**Proteins captured by the alkyne probe ML293 at 1 µM versus DMSO in Staphylococcus aureus NCTC 8325**

ClpP is a conserved serine protease in bacteria, and cystargolides are natural β-lactone inhibitors that covalently modify its catalytic serine. Here S. aureus NCTC 8325 was exposed to a low concentration of the clickable probe ML293 or to DMSO. Probe-bound proteins in the soluble lysate were tagged with biotin by click chemistry, pulled down on avidin beads and quantified label-free.

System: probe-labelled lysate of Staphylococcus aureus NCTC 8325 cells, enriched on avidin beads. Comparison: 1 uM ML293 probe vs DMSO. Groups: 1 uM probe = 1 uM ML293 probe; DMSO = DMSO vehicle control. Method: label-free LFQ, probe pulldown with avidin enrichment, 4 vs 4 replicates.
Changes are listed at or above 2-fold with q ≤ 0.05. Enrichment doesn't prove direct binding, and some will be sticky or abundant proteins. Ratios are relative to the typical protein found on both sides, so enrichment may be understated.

Of 1124 proteins compared, 9 were enriched.

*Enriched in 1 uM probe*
- SAOUHSC_02844 – Alpha/beta hydrolase fold-3 domain-containing protein; 140-fold, q=5e-06
- SAOUHSC_01427 – Probable CtpA-like serine protease; 45-fold, q=0.0005
- hslV – ATP-dependent protease subunit HslV; 35-fold, q=5e-06
- SAOUHSC_00661 – Alpha/beta hydrolase fold-3 domain-containing protein; 31-fold, q=0.0004
- SAOUHSC_01279 – Hydrolase, alpha/beta fold family domain protein; 12-fold, q=0.006
- SAOUHSC_00802 – Carboxylesterase; 11-fold, q=0.0004
- clpP – ATP-dependent Clp protease proteolytic subunit; 11-fold, q=0.002
- SAOUHSC_02962 – S-formylglutathione hydrolase; 4.7-fold, q=0.001
- SAOUHSC_02751 – Carboxylic ester hydrolase; 2.6-fold, q=0.03

Even at this lower dose the probe captures a small set of hydrolases. These include alpha/beta-fold hydrolases, a carboxylesterase, a CtpA-like serine protease, HslV and S-formylglutathione hydrolase, alongside ClpP, which is enriched about 10-fold. The strongest enrichment is of an alpha/beta hydrolase fold-3 protein rather than ClpP, which points to off-target reactivity of the probe.